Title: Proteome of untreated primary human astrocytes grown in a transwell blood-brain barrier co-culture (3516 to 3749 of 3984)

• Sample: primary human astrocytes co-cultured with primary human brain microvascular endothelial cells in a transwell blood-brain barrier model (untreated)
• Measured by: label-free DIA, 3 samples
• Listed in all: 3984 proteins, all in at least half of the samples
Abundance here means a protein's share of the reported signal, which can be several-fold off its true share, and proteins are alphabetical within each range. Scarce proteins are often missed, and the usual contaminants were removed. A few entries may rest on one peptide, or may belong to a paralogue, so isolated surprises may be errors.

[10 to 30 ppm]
• ABCA1
• ACSS3
• ADA
• AKAP9
• AKT2
• ANAPC1
• ANAPC7
• ARHGAP12
• ARHGAP21
• ARHGAP22
• ARHGAP35
• ARHGEF40
• ARL8A
• ASPSCR1
• ATP13A3
• ATPAF1
• BABAM1
• BAG5
• BLOC1S3
• BMP1/TLL2
• BRIP1
• C3orf38
• CALCOCO1
• CASTOR2
• CBR3
• CCDC92
• CCN1
• CCNDBP1
• CDC73
• CDK17
• CDO1
• CEBPZ
• CES2
• CHID1
• CIAO2A
• CLASP2
• CNOT3
• COG1
• COG4
• COIL
• COL5A2
• CRACD
• CRIM1
• CROT
• CTDP1
• CTHRC1
• CUEDC1
• CWC22
• DDB2
• DDX20
• DDX41
• DHODH
• DHTKD1
• DIS3L2
• DKK1
• DNAAF5
• DNAJC2
• DNAJC5
• DNMT1
• DPF3
• EHBP1
• EPN2
• ERLIN1
• EXD2
• FADS1
• FAM162A
• FAM83G
• FBXL18
• FIGLA
• FKBP5
• FMNL2
• FNBP4
• FOCAD
• GAK
• GALNT6
• GAS6
• GBP1
• GDAP2
• GGT7
• GOLGA4
• GOLGB1
• GPHN
• GTPBP1
• HNRNPLL
• HTT
• HYI
• IAH1
• INPP5F
• JAK1
• JMJD6
• JTB
• KEAP1
• KIAA0319L
• KIAA1217
• KIDINS220
• KLHL22
• LAMB2
• LIG3
• LPCAT4
• LRCH3
• LRWD1
• MAD1L1
• MAGED1
• MAP1LC3A
• MAPRE3
• MCC
• METTL3
• MGST3
• MICU1
• MIOS
• MMS19
• MOSPD2
• MRE11
• MRPS31
• MT-ND4
• MTMR1
• MTOR
• NAA40
• NCDN
• NCK2
• NEDD1
• NEK9
• NFKB1
• NOL11
• NOL6
• NOTCH3
• NOVA1
• NT5C3B
• NT5DC1
• NTNG1
• OGFR
• OSBPL5
• OSBPL6
• P2RX4
• PAK4
• PDS5A
• PDZD11
• PHLDB2
• PIK3C2A
• PITPNM1
• PLCD3
• PLXNA4
• POLR2C
• POMP
• PPCS
• PPIP5K2
• PPP2R5B
• PPP6R3
• PRKD1
• PRPF38B
• PRRC2B
• PSMB9
• PSMG4
• PTDSS1
• PTPN9
• PWP2
• RAB11FIP5
• RABGAP1L
• RABGGTB
• RABL2A/RABL2B
• RASAL2
• RBM26
• RBM42
• RBMXL1
• RBPJ
• RCHY1
• REPS1
• RIMOC1
• RIT1
• RPRD1A
• RUNDC3A
• SCFD2
• SFXN5
• SH3BP1
• SH3BP5
• SHOC2
• SIRT3
• SLC39A14
• SNAP23
• SNX27
• SNX8
• SP100
• SPAST
• SPRY2
• SRGAP2
• STAMBP
• STK38L
• STX16
• SUPT6H
• TAOK3
• TAX1BP1
• TBC1D9B
• TBCK
• TCEAL3
• TMBIM6
• TMEM200A
• TMEM35A
• TMEM65
• TMF1
• TMLHE
• TMPPE
• TNPO2
• TOP2A
• TP53I11
• TPMT
• TRADD
• TRIP10
• TSC2
• TSPYL5
• TSR3
• TSSC4
• UBA5
• UBE2E1
• UCKL1
• UHRF1
• UPF2
• UTP6
• UTRN
• VLDLR
• VPS13C
• VPS33B
• WASF1
• WDR44
• WDR46
• WDR54
• WDR74
• XRCC4
• XXYLT1
• YTHDC2
• ZC3H4
• ZFAND2B
• ZNF346
• ZNF598
• ZNRD2